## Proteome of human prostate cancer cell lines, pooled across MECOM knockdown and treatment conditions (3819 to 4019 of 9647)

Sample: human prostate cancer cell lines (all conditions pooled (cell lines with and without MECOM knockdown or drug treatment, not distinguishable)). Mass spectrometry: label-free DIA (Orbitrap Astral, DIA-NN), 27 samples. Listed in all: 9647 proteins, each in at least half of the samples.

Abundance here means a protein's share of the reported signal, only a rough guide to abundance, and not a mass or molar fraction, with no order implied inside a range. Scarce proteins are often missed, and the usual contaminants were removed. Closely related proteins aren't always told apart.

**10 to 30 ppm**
Gene name	Accession	Protein
ABLIM1	O14639	Actin-binding LIM protein 1
ACAA2	P42765	3-ketoacyl-CoA thiolase, mitochondrial
ACAD8	Q9UKU7	Isobutyryl-CoA dehydrogenase, mitochondrial
AGAP3	Q96P47	Arf-GAP with GTPase, ANK repeat and PH domain-containing protein 3
ALG2	Q9H553	Alpha-1,3/1,6-mannosyltransferase ALG2
AP1G2	O75843	AP-1 complex subunit gamma-like 2
AR	P10275	Androgen receptor
ARG2	P78540	Arginase-2, mitochondrial
ARHGEF18	Q6ZSZ5	Rho guanine nucleotide exchange factor 18
ARL6IP1	Q15041	ADP-ribosylation factor-like protein 6-interacting protein 1
ARRB2	P32121	Beta-arrestin-2
ASF1A	Q9Y294	Histone chaperone ASF1A
ATG9A	Q7Z3C6	Autophagy-related protein 9A
AURKAIP1	Q9NWT8	Small ribosomal subunit protein mS38
BACC1	Q8IXM2	BPTF-associated chromatin complex component 1
BASP1	P80723	Brain acid soluble protein 1
BCL9L	Q86UU0	B-cell CLL/lymphoma 9-like protein
BCOR	Q6W2J9	BCL-6 corepressor
BLOC1S3	Q6QNY0	Biogenesis of lysosome-related organelles complex 1 subunit 3
BNIP1	Q12981	Vesicle transport protein SEC20
BRD3	Q15059	Bromodomain-containing protein 3
C15orf40	Q8WUR7	UPF0235 protein C15orf40
C17orf75	Q9HAS0	Protein Njmu-R1
C6orf47	O95873	Uncharacterized protein C6orf47
CAPN7	Q9Y6W3	Calpain-7
CARMIL1	Q5VZK9	F-actin-uncapping protein LRRC16A
CC2D1B	Q5T0F9	Coiled-coil and C2 domain-containing protein 1B
CD81	P60033	CD81 antigen
CDC42BPA	Q5VT25	Serine/threonine-protein kinase MRCK alpha
CDK7	P50613	Cyclin-dependent kinase 7
CDKN1A	P38936	Cyclin-dependent kinase inhibitor 1
CEBPB	P17676	CCAAT/enhancer-binding protein beta
CEP97	Q8IW35	Centrosomal protein of 97 kDa
CHD1	O14646	Chromodomain-helicase-DNA-binding protein 1
CHMP7	Q8WUX9	Charged multivesicular body protein 7
CKS2	P33552	Cyclin-dependent kinases regulatory subunit 2
CNOT11	Q9UKZ1	CCR4-NOT transcription complex subunit 11
COG6	Q9Y2V7	Conserved oligomeric Golgi complex subunit 6
COMMD4	Q9H0A8	COMM domain-containing protein 4
COX7A2L	O14548	Cytochrome c oxidase subunit 7A2-like, mitochondrial
CPSF4	O95639	Cleavage and polyadenylation specificity factor subunit 4
CRLF3	Q8IUI8	Cytokine receptor-like factor 3
CRTAP	O75718	Cartilage-associated protein
CTSA	P10619	Lysosomal protective protein
CXorf38	Q8TB03	Uncharacterized protein CXorf38
CYBC1	Q9BQA9	Cytochrome b-245 chaperone 1
DCAF8	Q5TAQ9	DDB1- and CUL4-associated factor 8
DDX11	Q96FC9	ATP-dependent DNA helicase DDX11
DHX29	Q7Z478	ATP-dependent RNA helicase DHX29
DHX33	Q9H6R0	ATP-dependent RNA helicase DHX33
DLG2	Q15700	Disks large homolog 2
DLG3	Q92796	Disks large homolog 3
DLG5	Q8TDM6	Disks large homolog 5
DNAJC17	Q9NVM6	DnaJ homolog subfamily C member 17
DPYSL3	Q14195	Dihydropyrimidinase-related protein 3
DUSP9	Q99956	Dual specificity protein phosphatase 9
ECD	O95905	Protein ecdysoneless homolog
EIF4EBP1	Q13541	Eukaryotic translation initiation factor 4E-binding protein 1
ELP4	Q96EB1	Elongator complex protein 4
EMC3	Q9P0I2	ER membrane protein complex subunit 3
EMSY	Q7Z589	BRCA2-interacting transcriptional repressor EMSY
EPB41L1	Q9H4G0	Band 4.1-like protein 1
ERAP1	Q9NZ08	Endoplasmic reticulum aminopeptidase 1
ERC1	Q8IUD2	ELKS/Rab6-interacting/CAST family member 1
ESF1	Q9H501	ESF1 homolog
ESRP2	Q9H6T0	Epithelial splicing regulatory protein 2
EXOC2	Q96KP1	Exocyst complex component 2
EZH2	Q15910	Histone-lysine N-methyltransferase EZH2
FADS1	O60427	Acyl-CoA (8-3)-desaturase
FANCD2	Q9BXW9	Fanconi anemia group D2 protein
FKBP14	Q9NWM8	Peptidyl-prolyl cis-trans isomerase FKBP14
FTL	P02792	Ferritin light chain
GATC	O43716	Glutamyl-tRNA(Gln) amidotransferase subunit C, mitochondrial
GEMIN6	Q8WXD5	Gem-associated protein 6
GFER	P55789	FAD-linked sulfhydryl oxidase ALR
GGA2	Q9UJY4	ADP-ribosylation factor-binding protein GGA2
GPN1	Q9HCN4	GPN-loop GTPase 1
GXYLT1	Q4G148	Glucoside xylosyltransferase 1
HAUS4	Q9H6D7	HAUS augmin-like complex subunit 4
HAUS6	Q7Z4H7	HAUS augmin-like complex subunit 6
HDHD3	Q9BSH5	Haloacid dehalogenase-like hydrolase domain-containing protein 3
HID1	Q8IV36	Protein HID1
HIP1R	O75146	Huntingtin-interacting protein 1-related protein
HLA-A	P04439	HLA class I histocompatibility antigen, A alpha chain
HSDL1	Q3SXM5	Inactive hydroxysteroid dehydrogenase-like protein 1
IKBKG	Q9Y6K9	NF-kappa-B essential modulator
INTS1	Q8N201	Integrator complex subunit 1
KAT2A	Q92830	Histone acetyltransferase KAT2A
KDM5A	P29375	Lysine-specific demethylase 5A
KIAA1671	Q9BY89	Uncharacterized protein KIAA1671
KPNA7	A9QM74	Importin subunit alpha-8
LMF2	Q9BU23	Lipase maturation factor 2
LNPEP	Q9UIQ6	Leucyl-cystinyl aminopeptidase
LRRC8A	Q8IWT6	Volume-regulated anion channel subunit LRRC8A
LYRM4	Q9HD34	LYR motif-containing protein 4
MAN1A2	O60476	Mannosyl-oligosaccharide 1,2-alpha-mannosidase IB
MAN2A1	Q16706	Alpha-mannosidase 2
MAPKAPK3	Q16644	MAP kinase-activated protein kinase 3
MAPRE3	Q9UPY8	Microtubule-associated protein RP/EB family member 3
MED16	Q9Y2X0	Mediator of RNA polymerase II transcription subunit 16
MED19	A0JLT2	Mediator of RNA polymerase II transcription subunit 19
MED4	Q9NPJ6	Mediator of RNA polymerase II transcription subunit 4
MIDEAS	Q6PJG2	Mitotic deacetylase-associated SANT domain protein
MIER1	Q8N108	Mesoderm induction early response protein 1
MISP	Q8IVT2	Mitotic interactor and substrate of PLK1
MLLT1	Q03111	Protein ENL
MOCOS	Q96EN8	Molybdenum cofactor sulfurase
MSRB2	Q9Y3D2	Methionine-R-sulfoxide reductase B2, mitochondrial
MSTO1	Q9BUK6	Protein misato homolog 1
MTHFS	P49914	5-formyltetrahydrofolate cyclo-ligase
NAA40	Q86UY6	N-alpha-acetyltransferase 40
NDUFA3	O95167	NADH dehydrogenase [ubiquinone] 1 alpha subcomplex subunit 3
NDUFV3	P56181	NADH dehydrogenase [ubiquinone] flavoprotein 3, mitochondrial
NECAP2	Q9NVZ3	Adaptin ear-binding coat-associated protein 2
NFIA	Q12857	Nuclear factor 1 A-type
NFIB	O00712	Nuclear factor 1 B-type
NFKB2	Q00653	Nuclear factor NF-kappa-B p100 subunit
NISCH	Q9Y2I1	Nischarin
NSUN4	Q96CB9	5-cytosine rRNA methyltransferase NSUN4
NT5C3A	Q9H0P0	Cytosolic 5'-nucleotidase 3A
NT5DC3	Q86UY8	5'-nucleotidase domain-containing protein 3
OCRL	Q01968	Inositol polyphosphate 5-phosphatase OCRL
ODR4	Q5SWX8	Protein odr-4 homolog
OSBPL3	Q9H4L5	Oxysterol-binding protein-related protein 3
OSBPL5	Q9H0X9	Oxysterol-binding protein-related protein 5
PANK4	Q9NVE7	4'-phosphopantetheine phosphatase
PDE3A	Q14432	cGMP-inhibited 3',5'-cyclic phosphodiesterase 3A
PGAM2	P15259	Phosphoglycerate mutase 2
PGR	P06401	Progesterone receptor
PHF8	Q9UPP1	Histone lysine demethylase PHF8
PHYH	O14832	Phytanoyl-CoA dioxygenase, peroxisomal
PIP5K1A	Q99755	Phosphatidylinositol 4-phosphate 5-kinase type-1 alpha
POLR3B	Q9NW08	DNA-directed RNA polymerase III subunit RPC2
POLR3D	P05423	DNA-directed RNA polymerase III subunit RPC4
POLR3E	Q9NVU0	DNA-directed RNA polymerase III subunit RPC5
PPFIA1	Q13136	Liprin-alpha-1
PPFIBP1	Q86W92	Liprin-beta-1
PPM1B	O75688	Protein phosphatase 1B
PPP1R35	Q8TAP8	Protein phosphatase 1 regulatory subunit 35
PTER	Q96BW5	N-acetyltaurine hydrolase
PTGR3	Q8N4Q0	Prostaglandin reductase 3
QRSL1	Q9H0R6	Glutamyl-tRNA(Gln) amidotransferase subunit A, mitochondrial
RAB23	Q9ULC3	Ras-related protein Rab-23
RABEP1	Q15276	Rab GTPase-binding effector protein 1
RAD51AP1	Q96B01	RAD51-associated protein 1
RAD9A	Q99638	Cell cycle checkpoint control protein RAD9A
RBM5	P52756	RNA-binding protein 5
RBM6	P78332	RNA-binding protein 6
RBM7	Q9Y580	RNA-binding protein 7
RBMX2	Q9Y388	RNA-binding motif protein, X-linked 2
RETREG2	Q8NC44	Reticulophagy regulator 2
RMND1	Q9NWS8	Required for meiotic nuclear division protein 1 homolog
RNF185	Q96GF1	E3 ubiquitin-protein ligase RNF185
RNF214	Q8ND24	RING finger protein 214
RPAP1	Q9BWH6	RNA polymerase II-associated protein 1
RPS6KB2	Q9UBS0	Ribosomal protein S6 kinase beta-2
RRP7A	Q9Y3A4	Ribosomal RNA-processing protein 7 homolog A
RSBN1	Q5VWQ0	Lysine-specific demethylase 9
RTN4IP1	Q8WWV3	NAD(P)H oxidoreductase RTN4IP1, mitochondrial
SCLY	Q96I15	Selenocysteine lyase
SCYL2	Q6P3W7	SCY1-like protein 2
SDCBP	O00560	Syntenin-1
SDF2	Q99470	Stromal cell-derived factor 2
SDHC	Q99643	Succinate dehydrogenase cytochrome b560 subunit, mitochondrial
SELENOF	O60613	Selenoprotein F
SEPHS2	Q99611	Selenide, water dikinase 2
SGF29	Q96ES7	SAGA-associated factor 29
SLC25A33	Q9BSK2	Solute carrier family 25 member 33
SLC31A1	O15431	High affinity copper uptake protein 1
SLC37A4	O43826	Glucose-6-phosphate exchanger SLC37A4
SLC39A14	Q15043	Metal cation symporter ZIP14
SNX4	O95219	Sorting nexin-4
SRR	Q9GZT4	Serine racemase
SRSF8	Q9BRL6	Serine/arginine-rich splicing factor 8
STEAP3	Q658P3	Metalloreductase STEAP3
STX18	Q9P2W9	Syntaxin-18
SVIP	Q8NHG7	Small VCP/p97-interacting protein
TAF9	Q16594	Transcription initiation factor TFIID subunit 9
TASOR2	Q5VWN6	Protein TASOR 2
TBC1D22A	Q8WUA7	TBC1 domain family member 22A
TBC1D4	O60343	TBC1 domain family member 4
TDP1	Q9NUW8	Tyrosyl-DNA phosphodiesterase 1
TFIP11	Q9UBB9	Tuftelin-interacting protein 11
THEM4	Q5T1C6	Acyl-coenzyme A thioesterase THEM4
TIMM21	Q9BVV7	Mitochondrial import inner membrane translocase subunit Tim21
TMEM223	A0PJW6	Transmembrane protein 223
TRIM26	Q12899	Tripartite motif-containing protein 26
TRIM3	O75382	Tripartite motif-containing protein 3
TSEN15	Q8WW01	tRNA-splicing endonuclease subunit Sen15
TYW1	Q9NV66	S-adenosyl-L-methionine-dependent tRNA 4-demethylwyosine synthase TYW1
UBE2B	P63146	Ubiquitin-conjugating enzyme E2 B
UEVLD	Q8IX04	Ubiquitin-conjugating enzyme E2 variant 3
USE1	Q9NZ43	Vesicle transport protein USE1
UXT	Q9UBK9	Protein UXT
VPS50	Q96JG6	Syndetin
WAC	Q9BTA9	WW domain-containing adapter protein with coiled-coil
WASF3	Q9UPY6	Actin-binding protein WASF3
YIPF4	Q9BSR8	Protein YIPF4
YOD1	Q5VVQ6	Ubiquitin thioesterase OTU1
ZCCHC3	Q9NUD5	Zinc finger CCHC domain-containing protein 3
ZFYVE16	Q7Z3T8	Zinc finger FYVE domain-containing protein 16